# Homo sapiens Fibroblast growth factor receptor 1 (FGFR1)

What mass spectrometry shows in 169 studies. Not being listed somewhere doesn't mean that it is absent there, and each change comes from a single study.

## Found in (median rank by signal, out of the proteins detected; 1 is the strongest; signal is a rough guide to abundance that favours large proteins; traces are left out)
* cerebrospinal fluid — no. 300 of 780 (23 studies, middle half 260 to 370)
* mammary xenograft tumor (Homo sapiens with Mus musculus) — no. 1100 of 8100 (1 study)
* blood serum — no. 300 of 520 (1 study)
* aqueous humor — no. 460 of 1100 (3 studies, 370 to 610)
* cultured adipocytes — no. 1100 of 6000 (1 study)
* blood plasma — no. 380 of 740 (6 studies, 250 to 660)
* urine — no. 600 of 1700 (6 studies, 350 to 970)
* amniotic fluid — no. 680 of 1800 (1 study)
* BT-549 cells — no. 2500 of 7500 (1 study)
* 2-cell embryo — no. 2400 of 6100 (1 study)
* germinal vesicle oocytes — no. 2400 of 6000 (1 study)
* RPE1 cells — no. 1700 of 3000 (1 study)
* blastocyst — no. 2900 of 5800 (1 study)
* NT2-D1 cells — no. 2800 of 5000 (1 study)
* subcutaneous adipose tissue — no. 2700 of 4800 (2 studies, 1700 to 3700)
* fibroblasts (Homo sapiens with Human betaherpesvirus 5) — no. 3300 of 6900 (1 study)
* embryoid bodies — no. 3900 of 9500 (1 study)
* stem cell-derived cerebral organoids — no. 3000 of 5600 (1 study)
* iPSC-derived cardiomyocytes — no. 4300 of 11000 (1 study)
* A549-ACE2 cells — no. 3100 of 5700 (1 study)
* A549-ACE2 cells (Homo sapiens with Severe acute respiratory syndrome-related coronavirus) — no. 3200 of 5700 (1 study)
* gingival fibroblasts (Homo sapiens with Human alphaherpesvirus 1) — no. 3000 of 5200 (1 study)
* dermal fibroblasts — no. 3400 of 5900 (3 studies, 2800 to 5900)
* A549-ACE2 cells (Homo sapiens with Severe acute respiratory syndrome coronavirus 2) — no. 3400 of 5700 (1 study)
* fibroblasts — no. 3800 of 7200 (2 studies, 3500 to 4200)
* neural stem cells — no. 4200 of 8400 (2 studies, 3500 to 5000)
* induced pluripotent stem cells — no. 4200 of 7900 (10 studies, middle half 3900 to 4800)
* hESC-derived organoids — no. 4100 of 7200 (1 study)
* articular chondrocytes — no. 4100 of 7200 (1 study)
* HFFF-TERT fibroblasts (Homo sapiens with human cytomegalovirus) — no. 3600 of 5800 (1 study)
* cancer cell lines — no. 4100 of 7300 (1 study)
* embryonic stem cells — no. 4400 of 8100 (4 studies, 3600 to 6200)
* renal proximal tubular epithelial cells (Homo sapiens with BK polyomavirus) — no. 4300 of 7500 (1 study)
* IMR-90 cells — no. 4300 of 7500 (1 study)
* right atrium — no. 3700 of 5300 (1 study)
* mesenchymal stem cells — no. 4000 of 6300 (1 study)
* KG-1 cells — no. 3900 of 6000 (1 study)
* renal proximal tubular epithelial cells — no. 4500 of 7500 (1 study)
* HFFF2 cells — no. 4200 of 6700 (1 study)
* melanoma — no. 4500 of 7300 (1 study)
* lentoid bodies — no. 4900 of 8700 (1 study)
* kidney tubular epithelial cells — no. 5100 of 9200 (1 study)
* MFM223 and MDA-MB-231 cells — no. 4400 of 6900 (1 study)
* HAP1 cells — no. 4500 of 7200 (5 studies, 3000 to 4600)
* foreskin fibroblasts — no. 4500 of 7200 (1 study)
* Flp-In 293 cells — no. 4700 of 7700 (1 study)
* Flp-In T-REx 293 cells — no. 5000 of 8300 (1 study)
* iPSC-derived midbrain progenitor cells — no. 4500 of 6700 (1 study)
* A549-hACE2 cells — no. 4500 of 6700 (1 study)
* A549-hACE2 cells (Homo sapiens with Severe acute respiratory syndrome coronavirus 2) — no. 4600 of 6700 (1 study)
* fibroblasts (Homo sapiens with Murine respirovirus) — no. 5100 of 7300 (1 study)
* breast — no. 5100 of 7300 (1 study)
* 1321N1 cells — no. 7200 of 11000 (1 study)
* Huh7 cells — no. 7300 of 11000 (1 study)

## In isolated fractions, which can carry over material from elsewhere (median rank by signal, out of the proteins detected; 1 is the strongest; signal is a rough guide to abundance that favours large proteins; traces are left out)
* HFFF-TERT fibroblasts, cell surface — no. 120 of 1900 (2 studies, 110 to 120)
* TOM-1 cells, cell surface — no. 160 of 2300 (1 study)
* cerebrospinal fluid, bead-enriched fraction — no. 110 of 880 (1 study)
* OVCAR-8 cells, cell surface — no. 140 of 1300 (1 study)
* blood plasma, perchloric acid-soluble fraction — no. 100 of 660 (1 study)
* cerebrospinal fluid, depleted of abundant proteins — no. 190 of 1400 (2 studies, 180 to 200)
* REH cells, cell surface — no. 270 of 2300 (1 study)
* urine, extracellular vesicles — no. 330 of 2800 (2 studies, 210 to 450)
* blood serum, depleted of abundant proteins — no. 180 of 710 (2 studies, 110 to 260)
* blood plasma, extracellular vesicles — no. 230 of 830 (2 studies, 220 to 250)
* pancreatic stellate cells, cell surface — no. 350 of 1800 (1 study)
* HF-TERT fibroblasts, cell surface (Homo sapiens with human cytomegalovirus) — no. 360 of 1700 (1 study)
* blood plasma, depleted of abundant proteins — no. 290 of 1100 (5 studies, 64 to 590)
* PANC-1 cells, culture medium — no. 320 of 1200 (1 study)
* HEK293T cells, lysosomes — no. 460 of 2600 (1 study)
* HaCaT cells, cell surface — no. 320 of 1100 (1 study)
* HEK293T cells, extracellular vesicles — no. 530 of 2500 (1 study)
* RS4;11 cells, cell surface — no. 710 of 2400 (1 study)
* NCCIT cells, membranes — no. 880 of 3400 (1 study)
* A549 cells, early endosomes (Homo sapiens with Influenza A virus) — no. 1500 of 7400 (1 study)
* A549 cells, late endosomes (Homo sapiens with Influenza A virus) — no. 1700 of 7200 (1 study)
* SW480 cells, culture medium — no. 1500 of 5100 (1 study)

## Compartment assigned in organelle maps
* cytoplasm — MRC-5 cells
* cytosol — SGBS preadipocytes
* plasma membrane — U2OS cells

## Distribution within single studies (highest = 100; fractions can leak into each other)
* soft tissue cancer cell lines 100, biliary tract cancer cell lines 26, bone cancer cell lines 26, endometrium cancer cell lines 24, down to haematopoietic and lymphoid cancer cell lines 9
* HCC1187 cells 100, BT-549 cells 90, HCC1569 cells 35, HCC70 cells 27, down to HCC1954 cells 22
* BT-549 cells 100, MDA-MB-231 cells 39, HCC1599 cells 33, HCC2157 cells 28, down to SUM185PE cells 25
* TOM-1 cells cell surface 100, REH cells cell surface 42, RS4;11 cells cell surface 1, KOPN-8 cells cell surface 1, down to SUP-B15 cells cell surface 1
* MOLT-3 cells 100, REH cells 100, CCRF-HSB-2 cells 99, MOLT-13 cells 97, down to KARPAS-45 cells 15
* fractions of MDA-MB-231 cells: large extracellular vesicles 100, small extracellular vesicles 9, blebbisomes 6, motile vesicles 4

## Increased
* differentiated polarized monolayers of human ARPE-19 cells | LPS (24 h) vs untreated | 1.6× (n=3)
* serum from human adults depleted of abundant proteins | 4 months after COVID-19 vs acute phase | 2.4× (n=16)
* cultured human cells (FamC set) | Torin plus ATR inhibitor vs Torin alone | 1.5× (n=4)
* normal human dermal fibroblasts cultured in vitro | conversion into adipocyte-like cells vs non-converted fibroblasts | 5.4× (n=6)
* human Hap1 cells | chloroquine vs untreated | 2.9× (n=2)
* human Hap1 cells | chloroquine vs untreated, both DDI2 knockout | 2.7× (n=2)
* human HEK293T cells | chronic heat stress 39 °C for 1 day vs 37 °C, wild type | 4.2× (n=3)
* human HEK293T cells | chronic heat stress 39 °C for 4 days vs 37 °C, wild type | 3.8× (n=3)
* human HFFF-TERT fibroblasts | MG132 (from 2 h after infection) vs no MG132, in vaccinia virus infection at 12 h | 2.3× (n=3)
* human HT-29 colorectal adenocarcinoma cells | 25 µM mitragynine (24 h) vs DMSO vehicle | 2.8× (n=5)
* human HT-29 colorectal adenocarcinoma cells | 50 µM mitragynine (24 h) vs DMSO vehicle | 2.7× (n=5)
* human Huh7 hepatoma cells | 10 mM FAC vs untreated | 1.9× (n=4)
* human Huh7 hepatoma cells | 10 mM FAC with copper vs untreated | 1.9× (n=4)
* human induced pluripotent stem cells 201B7 vs human dermal fibroblasts HDF1388 in culture | iPSC 201B7 vs parental dermal fibroblasts | 1.7× (n=3)
* human Ff-I01 iPSCs differentiated into hepatocyte-like cells in 2D culture | day 9 of differentiation vs day 0 iPSCs | 1.6× (n=3)
* lysosomes isolated by Lyso-IP from human K562 CRISPRi cells (total lysosomal extract) | MYLIP knockdown vs non-targeting control | 1.5× (n=3)
* lysosomes isolated by Lyso-IP from human K562 CRISPRi cells (total lysosomal extract) | ATP6V1E1 knockdown vs non-targeting control | 2.5× (n=3)
* conditioned culture medium of human Man-13 embryonic stem cells | E6 medium (no FGF2 or TGFβ, 48 h) vs E8 medium | 11× (n=4)
* conditioned medium of placenta-derived mesenchymal stromal cells from human donors | IL-1β priming vs unprimed | 1.8× (n=3)
* human ReNcell neural stem cells differentiated into neurons | day 3 vs day 0 of neuronal induction, 2D culture | 1.4× (n=2)
* human ReNcell neural stem cells differentiated into neurons | day 8 vs day 0 of neuronal induction, 2D culture | 1.6× (n=2)
* human ReNcell neural stem cells differentiated into neurons | day 18 vs day 0 of neuronal induction, 2D culture | 1.6× (n=2)
* human ReNcell neural stem cells differentiated into neurons | day 8 vs day 0 of neuronal induction, 3D culture | 1.5× (n=2)
* human induced pluripotent stem cell-derived retinal pigment epithelium monolayers | 12 h after enzymatic dissociation vs undissociated monolayer | 1.8× (n=3)
* human SU-DHL-6 diffuse large B cell lymphoma cells | DOT1L inhibitor plus EZH2 inhibitor vs DMSO | 1.8× (n=4)
* small extracellular vesicles from human triple-negative breast cancer cells | chloroquine vs untreated | 1.5× (n=3)

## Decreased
* high-abundance-protein-depleted serum from adult humans | COVID-19 patients vs healthy controls | 1.3× (n=7)
* concentrated conditioned medium of human bone marrow-derived multipotent stromal cells cultured in serum-free medium | CHIR99021 plus IFN-gamma vs untreated | 2.4× (n=4)
* concentrated conditioned medium of human bone marrow-derived multipotent stromal cells cultured in serum-free medium | CHIR99021 plus IFN-gamma vs IFN-gamma alone | 2.7× (n=4)
* cultured human brain endothelial cells | interferon gamma vs untreated | 2.3× (n=3)
* surgically resected breast tissue from patients with triple-negative breast cancer | triple-negative breast tumor vs matched adjacent non-tumor tissue | 3× (n=9)
* cerebrospinal fluid from human donors | 0.1% blood spike-in vs no blood | 1.5× (n=4)
* cerebrospinal fluid from human patients | subarachnoid hemorrhage vs control | 1.6× (n=4)
* 10-week cortical organoids differentiated from human induced pluripotent stem cells vs human induced pluripotent stem cells (UCLiOO017-A-1 line) | cortical organoids (IDMA medium) vs undifferentiated iPSCs | quantified only in iPSC (n=3)
* embryoid bodies differentiated from human H9 embryonic stem cells vs human H9 embryonic stem cells | embryoid body differentiation vs undifferentiated stem cells | 1.3× (n=3)
* embryoid bodies differentiated from human HS980 embryonic stem cells vs human HS980 embryonic stem cells | embryoid body differentiation vs undifferentiated stem cells | 1.5× (n=3)
* human H9 embryonic stem cells grown on Matrigel after passage on mouse feeder fibroblasts | DAP5 shRNA knockdown vs non-targeting shRNA | 2.1× (n=4)
* human gingival fibroblasts cultured in vitro | HSV-1 infection 48 h vs 0 h | 1.5× (n=3)
* human HEK cells with inducible His-tagged SPG7 | doxycycline-induced SPG7 E409Q vs uninduced (DMSO) | 2.3× (n=5)
* human HEK293T cells | miR-34a vs negative control siRNA | 1.4× (n=5)
* human HEK293T cells | abasic-modified miR-34a vs negative control siRNA | 1.3× (n=5)
* human HepG2 hepatoma cells | diclofenac plus interleukin-6 vs interleukin-6 alone | 1.8× (n=3)
* human HepG2 hepatoma cells | diclofenac vs DMSO vehicle | 2.1× (n=3)
* human HFF-1 foreskin fibroblasts | HCMV infection (72 h) vs mock, in ZAP knockout cells | 1.8× (n=4)
* human HFFF-TERT fibroblasts | vaccinia virus 8 h vs 18 h mock | 1.6× (n=3)
* human HFFF-TERT fibroblasts | vaccinia virus 12 h vs 18 h mock | 1.9× (n=3)
* human HFFF-TERT fibroblasts | vaccinia virus 18 h vs 18 h mock | 2.3× (n=3)
* human HFFF-TERT fibroblasts, cell-surface glycoprotein enrichment | vaccinia virus infection (18 h) vs mock | 4× (n=2)
* human HMC3 microglial cells | narciclasine (24 h) vs DMSO | 2.5× (n=3)
* cultured human umbilical vein endothelial cells | interferon gamma vs untreated | 2.9× (n=3)
* proliferative early-passage human IMR90 lung fibroblasts | Inflachromene (5 days) vs untreated | 3.3× (n=3)
* induced hepatocytes differentiated from human iPSCs in culture vs human induced pluripotent stem cells | induced hepatocytes vs iPSCs, both control | 1.7× (n=5)
* human hiPSC-derived Ngn2-induced neurons vs human hiPSCs | Ngn2-induced neurons (18 days) vs hiPSCs | 10× (n=2)
* H9 human embryonic stem cells differentiating into induced neurons by NGN2 induction | day 1 vs day 0 of neuronal differentiation | 1.8× (n=2)
* H9 human embryonic stem cells differentiating into induced neurons by NGN2 induction | day 2 vs day 0 of neuronal differentiation | 2.2× (n=2)
* H9 human embryonic stem cells differentiating into induced neurons by NGN2 induction | day 4 vs day 0 of neuronal differentiation | 2.4× (n=2)
* H9 human embryonic stem cells differentiating into induced neurons by NGN2 induction | day 6 vs day 0 of neuronal differentiation | 1.6× (n=2); this study has 3 more such comparisons
* human iPSC-derived cells carrying doxycycline-inducible NGN2, cultured feeder-free | day 7 of neuronal induction vs undifferentiated iPSCs | 5.8× (n=3)
* human iPSC-derived cells carrying doxycycline-inducible NGN2, cultured feeder-free | day 14 of neuronal induction vs undifferentiated iPSCs | 3× (n=3)
* human iPSC-derived endothelial cells vs human induced pluripotent stem cells | iPSC-derived endothelial cells (day 21) vs undifferentiated iPSCs | 3.6× (n=3)
* human KOLF2.1J iPSCs differentiated into neurons in culture | day 10 of neuronal differentiation vs undifferentiated iPSCs | 1.7× (n=5)
* human KOLF2.1J iPSCs differentiated into neurons in culture | day 14 of neuronal differentiation vs undifferentiated iPSCs | 1.9× (n=5)
* human Ff-I01 iPSCs differentiated into hepatocyte-like cells in 2D culture | day 4 of differentiation vs day 0 iPSCs | 2.2× (n=2)
* human Ff-I01 iPSCs differentiated into hepatocyte-like cells in 2D culture | day 17 of differentiation vs day 0 iPSCs | 2.6× (n=2)
* human Ff-I01 iPSCs differentiated into hepatocyte-like cells in 2D culture | day 21 of differentiation vs day 0 iPSCs | 5.7× (n=3)
* human JMSU1 bladder cancer cells | erdafitinib-resistant vs parental | 1.8× (n=3)
* human LX2 hepatic stellate cells | 25% cell-free amniotic fluid vs none, both with TGFb | 1.7× (n=3)
* serum-free culture medium of human MDA-MB-231 breast cancer cells | palbociclib (7 days) vs DMSO | 1.6× (n=3)
* human NCI-H1944 lung adenocarcinoma cells | IFN-γ (24 h) vs no IFN-γ, both with negative control siRNA | 2× (n=3)
* human NCI-H1944 lung adenocarcinoma cells | IFN-γ (48 h) vs no IFN-γ, both with negative control siRNA | 2.8× (n=3)
* human NCI-H1944 lung adenocarcinoma cells | IFN-γ (24 h) vs no IFN-γ, both with PTP4A1 siRNA | 2× (n=3)
* human NCI-H1944 lung adenocarcinoma cells | IFN-γ (48 h) vs no IFN-γ, both with PTP4A1 siRNA | 2.3× (n=3)
* in vitro differentiated human SGBS adipocytes | 10 µM TBBPA vs DMSO (8 days) | 4.2× (n=4)
* in vitro differentiated human SGBS adipocytes | 10 µM TCBPA vs DMSO (8 days) | 2.4× (n=4)
* human pluripotent stem cells differentiating into cerebral organoids | 4 days vs 0 min of differentiation | 1.5× (n=4)
* human pluripotent stem cells differentiating into cerebral organoids | 8 days vs 0 min of differentiation | 1.7× (n=4)
* human naive pluripotent stem cells differentiated in 2D culture toward trophectoderm | 2% DMSO vs N2B27 medium without DMSO | 2×
* human U251 glioblastoma cells under continuous temozolomide treatment | temozolomide for 3 days vs untreated | 1.6× (n=5)
* human U251 glioblastoma cells under continuous temozolomide treatment | temozolomide for 6 days vs untreated | quantified only in Day 0 (n=5)
* human U251 glioblastoma cells under continuous temozolomide treatment | temozolomide for 10 days vs untreated | 2.6× (n=5)

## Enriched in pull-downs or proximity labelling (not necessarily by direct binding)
* anti-FLAG pull-downs from human 293GP cells | FLAG-RSK3 pull-down vs empty FLAG vector pull-down | 6.1× (n=3)
* streptavidin pull-downs of surface proximity-biotinylated proteins from human BLM melanoma cells | anti-PD-L1 proximity biotinylation pull-down vs IgG1 isotype control | 3.9× (n=3)
* streptavidin pull-downs of miniTurbo proximity labelling in human Flp-In T-REx 293 cells | RIPK2-miniTurbo pull-down vs GFP-miniTurbo, both DMSO | 3.8× (n=3)
* cell surface of human 293T cells | biotinylated glycoproteins vs non-biotinylated background, parental cells | 89× (n=4)
* cell surface of human 293T cells | biotinylated glycoproteins vs non-biotinylated background, TECPR2 mutant cells | 240× (n=4)
* anti-MFN2 immunoprecipitations from human MShef11 embryonic stem cells vs anti-IgG control immunoprecipitations from human MShef11 embryonic stem cells | MFN2 pull-down vs IgG control pull-down, in wild-type cells | 2.3× (n=3)

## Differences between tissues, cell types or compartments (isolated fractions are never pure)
* Homo sapiens cerebrospinal fluid | extracellular vesicles vs input CSF | 5× lower (n=2, technical repeats)
* Homo sapiens | HUVECs vs iPSCs | 5.2× lower (n=3)
* Homo sapiens | hiPS cells vs HEK293 cells, both carrying inducible KRAB-dCas9 | 8.1× higher (n=3)
* extracellular vesicles from human MDA-MB-231 breast cancer cells | MoVes vs small EVs | 2.3× lower (n=3)

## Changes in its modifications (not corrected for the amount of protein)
* S447 phosphorylation (P11362): human cardiac myocytes (HCM) in culture | 10% serum (10 min) vs untreated | 73× higher (n=4)
* Y653 phosphorylation (P11362): human pluripotent stem cells differentiating into cerebral organoids | 8 days vs 0 min of differentiation | 1.8× lower (n=4)